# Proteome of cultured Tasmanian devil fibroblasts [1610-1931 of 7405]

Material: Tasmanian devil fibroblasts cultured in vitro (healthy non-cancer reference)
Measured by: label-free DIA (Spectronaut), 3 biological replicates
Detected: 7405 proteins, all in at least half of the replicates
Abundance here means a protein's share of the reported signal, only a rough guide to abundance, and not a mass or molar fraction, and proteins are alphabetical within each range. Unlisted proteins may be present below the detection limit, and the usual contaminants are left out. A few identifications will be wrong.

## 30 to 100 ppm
A0A7N4PHN6 ER membrane protein complex subunit 10
A0A7N4PQ37 Glycogen [starch] synthase
A0A7N4V1U1 Apolipoprotein D
A0A7N4V822 CENP-V/GFA domain-containing protein
AAAS Aladin WD repeat nucleoporin
AAK1 AP2 associated kinase 1
AAMP Anaphase-promoting complex subunit 4-like WD40 domain-containing protein
AARSD1 Alanyl-tRNA synthetase domain containing 1
ABCC1 ABC-type glutathione-S-conjugate transporter
ABCD3 ATP binding cassette subfamily D member 3
ACACA Acetyl-CoA carboxylase 1
ACAD9 Uncharacterized protein
ACBD3 Acyl-CoA binding domain containing 3
ADSL Adenylosuccinate lyase
ADSS Adenylosuccinate synthetase isozyme 2
AHSA1 Activator of HSP90 ATPase activity 1
ALDH1L1 10-formyltetrahydrofolate dehydrogenase
AMPH BAR domain-containing protein
ANO5 Anoctamin
ANP32E Acidic leucine-rich nuclear phosphoprotein 32 family member
ANTXRL Anthrax toxin receptor
APOOL MICOS complex subunit
APPL2 Adaptor protein, phosphotyrosine interacting with PH domain and leucine zipper 2
ARFIP1 ADP ribosylation factor interacting protein 1
ATP5MJ ATP synthase membrane subunit j
ATP6AP1 ATPase H+ transporting accessory protein 1
ATP6AP2 Renin receptor
AURKA Aurora kinase
BAG3 BAG cochaperone 3
BCAT1 Branched-chain-amino-acid aminotransferase
BCHE Carboxylic ester hydrolase
BCL7C BAF chromatin remodeling complex subunit BCL7C
BLVRA Biliverdin reductase A
BPNT2 3'(2'), 5'-bisphosphate nucleotidase 2
BTF3 Transcription factor BTF3
BUD31 Protein BUD31 homolog
C1orf131 Chromosome 1 open reading frame 131
CAMK2B calcium/calmodulin-dependent protein kinase
CARM1 Histone-arginine methyltransferase CARM1
CCAR2 Cell cycle and apoptosis regulator 2
CCDC50 Coiled-coil domain containing 50
CD47 Leukocyte surface antigen CD47
CD81 CD81 molecule
CD9 Tetraspanin
CDC42BPB non-specific serine/threonine protein kinase
CDC5L Cell division cycle 5 like
CDK1 Cyclin dependent kinase 1
CDK5RAP3 CDK5 regulatory subunit associated protein 3
CEBPB CCAAT enhancer binding protein beta
CELF2 CUGBP Elav-like family member 2
CEPT1 Choline/ethanolamine phosphotransferase 1
CERCAM Cerebral endothelial cell adhesion molecule
CERS2 Ceramide synthase 2
CHCHD3 Coiled-coil-helix-coiled-coil-helix domain containing 3
CHMP3 Charged multivesicular body protein 3
CHST7 Sulfotransferase
CLIC2 Chloride intracellular channel protein
CLTB Clathrin light chain
CNRIP1 CB1 cannabinoid receptor-interacting protein 1
COL14A1 Collagen type XIV alpha 1 chain
COMTD1 Catechol-O-methyltransferase domain containing 1
COPS8 COP9 signalosome complex subunit 8
COX7A2 Cytochrome c oxidase subunit 7A2
CPNE3 Copine 3
CPSF6 Cleavage and polyadenylation specificity factor subunit 6
CRELD2 protein disulfide-isomerase
CTSA Carboxypeptidase
CUL3 Cullin 3
CYTB Cytochrome b
DDX18 ATP-dependent RNA helicase
DDX23 RNA helicase
DDX27 RNA helicase
DDX42 RNA helicase
DDX54 RNA helicase
DECR1 2,4-dienoyl-CoA reductase 1
DEGS1 sphingolipid 4-desaturase
DENND1B DENN domain containing 1B
DERL2 Derlin
DHCR7 7-dehydrocholesterol reductase
DHFR Dihydrofolate reductase
DHPS Deoxyhypusine synthase
DHX16 RNA helicase
DHX29 ATP-dependent RNA helicase DHX29
DIAPH1 Diaphanous related formin 1
DLG1 Discs large MAGUK scaffold protein 1
DNAJB1 DnaJ heat shock protein family (Hsp40) member B1
DNAJC2 DnaJ homolog subfamily C member 2
DPH5 diphthine methyl ester synthase
DPP9 Dipeptidyl peptidase 9
DSTYK Dual serine/threonine and tyrosine protein kinase
ECPAS Ecm29 proteasome adaptor and scaffold
EIF1AD Probable RNA-binding protein EIF1AD
EIF2B3 Eukaryotic translation initiation factor 2B subunit gamma
EIF3H Eukaryotic translation initiation factor 3 subunit H
EIF3I Eukaryotic translation initiation factor 3 subunit I
EIF4G3 Eukaryotic translation initiation factor 4 gamma 3
ELOC Elongin-C
ELP1 Elongator complex protein 1
EMC4 ER membrane protein complex subunit 4
EMD LEM domain-containing protein
EML4 EMAP like 4
EOGT EGF domain specific O-linked N-acetylglucosamine transferase
EPHB2 receptor protein-tyrosine kinase
ERLEC1 Endoplasmic reticulum lectin
ERO1B Endoplasmic reticulum oxidoreductase 1 beta
F3 Tissue factor
FADS2 Fatty acid desaturase 2
FAM98B Family with sequence similarity 98 member B
FCHO1 F-BAR domain only protein 1
FDFT1 Squalene synthase
FLAD1 FAD synthase
GALNT12 Polypeptide N-acetylgalactosaminyltransferase
GALNT7 Polypeptide N-acetylgalactosaminyltransferase
GAPVD1 GTPase activating protein and VPS9 domains 1
GATD1 Glutamine amidotransferase like class 1 domain containing 1
GCLC Glutamate--cysteine ligase
GDA Guanine deaminase
GET4 Guided entry of tail-anchored proteins factor 4
GFPT1 glutamine--fructose-6-phosphate transaminase (isomerizing)
GLDC Glycine cleavage system P protein
GLMP Glycosylated lysosomal membrane protein
GLT8D1 Glycosyltransferase 8 domain containing 1
GLUL Glutamine synthetase
GMFB Glia maturation factor
GMPPB mannose-1-phosphate guanylyltransferase
GNE Glucosamine (UDP-N-acetyl)-2-epimerase/N-acetylmannosamine kinase
GNL1 CP-type G domain-containing protein
GNL2 Nucleolar GTP-binding protein 2
GNPNAT1 Glucosamine 6-phosphate N-acetyltransferase
GOLGA2 Golgin subfamily A conserved domain-containing protein
GRB2 Growth factor receptor bound protein 2
GSDMB Gasdermin pore forming domain-containing protein
HCFC1 Fibronectin type-III domain-containing protein
HDAC2 Histone deacetylase 2
HGS Hepatocyte growth factor-regulated tyrosine kinase substrate
HOOK3 Hook microtubule tethering protein 3
HTRA2 HtrA serine peptidase 2
HTT Huntingtin
INPP1 Inositol polyphosphate-1-phosphatase
IREB2 Iron responsive element binding protein 2
ITGA3 Integrin subunit alpha 3
ITGB3 Integrin beta
JCAD Junctional cadherin 5 associated
JPT2 Jupiter microtubule associated homolog 2
KDM2A Lysine demethylase 2A
KDSR 3-dehydrosphinganine reductase
KIF2A Kinesin-like protein
KLHDC3 Kelch domain containing 3
KPNA3 Importin subunit alpha
LAMTOR2 Late endosomal/lysosomal adaptor, MAPK and MTOR activator 2
LEMD2 Man1/Src1 C-terminal domain-containing protein
LOC100916642 von Willebrand factor A domain containing 5A
LOC100919810 Transmembrane 9 superfamily member
LOC100925861 Ig-like domain-containing protein
LOC100926599 RNA binding motif protein 4B
LOC100926778 Acyl-coenzyme A oxidase
LOC100928142 LUC7 like 2, pre-mRNA splicing factor
LOC100928760 ribose-phosphate diphosphokinase
LOC100930529 Serine and arginine rich splicing factor 7
LOC100932812 IF rod domain-containing protein
LOC100935244 Golgi apparatus membrane protein TVP23 homolog
LOC116422035 Platelet-derived growth factor (PDGF) family profile domain-containing protein
LSM6 LSM6 homolog, U6 small nuclear RNA and mRNA degradation associated
LSM8 U6 snRNA-associated Sm-like protein LSm8
LTA4H Leukotriene A(4) hydrolase
MAN2B1 Alpha-mannosidase
MAP1B Microtubule associated protein 1B
MAP7D3 MAP7 domain containing 3
MCM4 DNA replication licensing factor MCM4
MCM6 DNA replication licensing factor MCM6
MIEN1 Migration and invasion enhancer 1
MMGT1 Membrane magnesium transporter
MOB1A MOB kinase activator 1A
MOB4 MOB family member 4, phocein
MRTO4 Ribosome assembly factor mrt4
MVD Diphosphomevalonate decarboxylase
NAMPT Nicotinamide phosphoribosyltransferase
NAPA NSF attachment protein alpha
NASP Nuclear autoantigenic sperm protein
NAT10 RNA cytidine acetyltransferase
NCEH1 Neutral cholesterol ester hydrolase 1
NCKAP1 NCK associated protein 1
NCSTN Nicastrin
NDUFA10 NADH dehydrogenase [ubiquinone] 1 alpha subcomplex subunit 10, mitochondrial
NDUFB4 NADH dehydrogenase [ubiquinone] 1 beta subcomplex subunit 4
NDUFS4 NADH dehydrogenase [ubiquinone] iron-sulfur protein 4, mitochondrial
NIFK Nucleolar protein interacting with the FHA domain of MKI67
NMD3 60S ribosomal export protein NMD3
NME3 Nucleoside diphosphate kinase
NOP14 NOP14 nucleolar protein
NPC1 NPC intracellular cholesterol transporter 1
NPR3 Receptor ligand binding region domain-containing protein
NUP153 Nucleoporin 153
NUP160 Nucleoporin 160
NUP35 Nucleoporin NUP53
NUP50 Nucleoporin 50
NUP98 Nuclear pore complex protein Nup98-Nup96
OGFOD1 Prolyl 3-hydroxylase OGFOD1
P3H4 Prolyl 3-hydroxylase family member 4 (inactive)
PAK1 non-specific serine/threonine protein kinase
PCOLCE2 Procollagen C-endopeptidase enhancer 2
PDCD11 Programmed cell death 11
PDCD5 Programmed cell death 5
PDE6D Retinal rod rhodopsin-sensitive cGMP 3',5'-cyclic phosphodiesterase subunit delta
PDLIM2 PDZ and LIM domain 2
PEF1 EF-hand domain-containing protein
PELP1 Modulator of non-genomic activity of estrogen receptor
PES1 Pescadillo homolog
PHF2 PHD finger protein 2
PICALM Phosphatidylinositol binding clathrin assembly protein
PLBD2 Phospholipase B-like
PLCG1 1-phosphatidylinositol 4,5-bisphosphate phosphodiesterase gamma
PLPBP Pyridoxal phosphate homeostasis protein
PMPCA Uncharacterized protein
POGLUT1 Glycosyl transferase CAP10 domain-containing protein
PPM1F Protein phosphatase, Mg2+/Mn2+ dependent 1F
PPM1G Protein phosphatase, Mg2+/Mn2+ dependent 1G
PPME1 Protein phosphatase methylesterase 1
PPP1R18 Protein phosphatase 1 regulatory subunit 18
PPP1R9B Protein phosphatase 1 regulatory subunit 9B
PPP3CA Serine/threonine-protein phosphatase
PRKRA Protein activator of interferon induced protein kinase EIF2AK2
PRPF40A Pre-mRNA processing factor 40 homolog A
PRR3 C3H1-type domain-containing protein
PSAP Prosaposin
PTK2 non-specific protein-tyrosine kinase
PTPN1 Tyrosine-protein phosphatase non-receptor type
PTPN11 Tyrosine-protein phosphatase non-receptor type
PTPN14 Tyrosine-protein phosphatase non-receptor type
PTRH2 aminoacyl-tRNA hydrolase
PYCR3 Pyrroline-5-carboxylate reductase
RAB10 RAB10, member RAS oncogene family
RAB3GAP1 Rab3 GTPase-activating protein catalytic subunit
RABGAP1L RAB GTPase activating protein 1 like
RANBP2 RAN binding protein 2
RBM12 RNA binding motif protein 12
RCE1 Farnesylated proteins-converting enzyme 2
RCN2 Reticulocalbin 2
RELA RELA proto-oncogene, NF-kB subunit
RER1 Protein RER1
RHEB Ras homolog, mTORC1 binding
RHOG Ras homolog family member G
RHOT1 Mitochondrial Rho GTPase
RNASEL Ribonuclease L
ROMO1 Reactive oxygen species modulator 1
RPA3 Replication protein A3
RPF1 Ribosome production factor 1 homolog
RRP12 Ribosomal RNA processing 12 homolog
RWDD1 RWD domain containing 1
SAHAI-01 Ig-like domain-containing protein
SAMHD1 Deoxynucleoside triphosphate triphosphohydrolase SAMHD1
SBDS Ribosome maturation protein SBDS
SCLY Aminotransferase class V domain-containing protein
SCYL1 SCY1 like pseudokinase 1
SDCBP Syndecan binding protein
SEC23B Protein transport protein SEC23
SEC23IP SEC23 interacting protein
SEPHS1 selenide, water dikinase
SF3A1 Splicing factor 3a subunit 1
SGSH N-sulfoglucosamine sulfohydrolase
SH3BGRL3 SH3 domain binding glutamate rich protein like 3
SKIC8 WD repeat domain 61
SLC12A4 Solute carrier family 12 member 4
SLC1A4 Amino acid transporter
SLC35F6 Solute carrier family 35 member F6
SLC44A2 Choline transporter-like protein
SLC7A5 Solute carrier family 7 member 5
SLC7A6OS Probable RNA polymerase II nuclear localization protein SLC7A6OS
SMARCA5 SWI/SNF related, matrix associated, actin dependent regulator of chromatin, subfamily a, member 5
SMC1A Structural maintenance of chromosomes protein
SMC2 Structural maintenance of chromosomes protein
SMC4 Structural maintenance of chromosomes protein
SMCHD1 Structural maintenance of chromosomes flexible hinge domain containing 1
SNRNP40 Small nuclear ribonucleoprotein U5 subunit 40
SNRPF Sm protein F
SNX5 Sorting nexin
SNX9 Sorting nexin
SORD Sorbitol dehydrogenase
SPHK1 Sphingosine kinase 1
STIM1 Stromal interaction molecule 1
STRN3 Striatin 3
STX6 Syntaxin 6
STX7 Syntaxin 7
TBL1XR1 TBL1X/Y related 1
THOC2 THO complex subunit 2
THOC3 THO complex 3
THOC6 THO complex 6
TMEM184C Transmembrane protein 184C
TNPO2 Transportin 2
TNS3 Tensin 3
TOE1 Target of EGR1, exonuclease
TOM1 Target of myb1 membrane trafficking protein
TP53I11 Tumor protein p53-inducible protein 11
TRA2A Transformer 2 alpha homolog
TRAPPC4 Trafficking protein particle complex subunit
TRMT1L TRMT1-like protein
TTC1 Tetratricopeptide repeat domain 1
TWF1 Twinfilin actin binding protein 1
UBE2E2 Ubiquitin conjugating enzyme E2 E2
UBE2K E2 ubiquitin-conjugating enzyme
UBE2Q1 Ubiquitin conjugating enzyme E2 Q1
UBLCP1 Ubiquitin-like domain-containing CTD phosphatase 1
UBR4 Ubiquitin protein ligase E3 component n-recognin 4
UBTF Upstream binding transcription factor
UCHL3 Ubiquitin carboxyl-terminal hydrolase
UNC45A Unc-45 myosin chaperone A
UQCR10 Complex III subunit 9
UQCRQ Cytochrome b-c1 complex subunit 8
USP39 ubiquitinyl hydrolase 1
USP4 Ubiquitin carboxyl-terminal hydrolase
USP7 Ubiquitin carboxyl-terminal hydrolase 7
VAMP3 V-SNARE coiled-coil homology domain-containing protein
VKORC1L1 vitamin-K-epoxide reductase (warfarin-sensitive)
VPS13C Vacuolar protein sorting 13 homolog C
VPS26A VPS26, retromer complex component A
VPS45 Vacuolar protein sorting 45 homolog
VRK1 VRK serine/threonine kinase 1
WASF2 Wiskott-Aldrich syndrome protein family member
WASL WASP like actin nucleation promoting factor
WDR77 WD repeat domain 77
YAP1 Yes1 associated transcriptional regulator
YIPF5 Yip1 domain family member 5